PITPNC1, Phosphatidylinositol transfer protein cytoplasmic 1 in Macaca fascicularis

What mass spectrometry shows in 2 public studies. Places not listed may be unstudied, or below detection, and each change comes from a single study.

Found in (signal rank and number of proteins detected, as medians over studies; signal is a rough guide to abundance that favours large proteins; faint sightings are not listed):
cerebral cortex  rank 2800 of 5300 (1 study)
spinal cord  rank 2900 of 5200 (1 study)

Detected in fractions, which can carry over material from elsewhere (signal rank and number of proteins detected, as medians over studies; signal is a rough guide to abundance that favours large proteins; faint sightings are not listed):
cerebral cortex, synaptosomes  rank 2300 of 7900 (1 study)